C5 (Complement C5) in Canis lupus

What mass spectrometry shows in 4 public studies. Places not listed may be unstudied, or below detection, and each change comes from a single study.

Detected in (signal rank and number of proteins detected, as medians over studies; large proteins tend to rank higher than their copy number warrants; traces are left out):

• blood plasma | #39 of 220 (1 study)
• cerebrospinal fluid | #200 of 1000 (1 study)
• mammary tumor | #460 of 2000 (1 study)

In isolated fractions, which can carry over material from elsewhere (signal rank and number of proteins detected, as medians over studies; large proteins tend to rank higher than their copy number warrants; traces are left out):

• blood serum, depleted of abundant proteins | #9 of 370 (1 study)
• cerebrospinal fluid, SEC fraction 5 | #140 of 1200 (1 study)
• cerebrospinal fluid, SEC fraction 4 | #140 of 1100 (1 study)
• cerebrospinal fluid, extracellular vesicles | #190 of 1300 (1 study)
• cerebrospinal fluid, depleted of abundant proteins | #200 of 1100 (1 study)

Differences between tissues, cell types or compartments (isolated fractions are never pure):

• SEC fraction 3 vs SEC fraction 4 — pooled cerebrospinal fluid from dogs — 2.2-fold lower (n=3)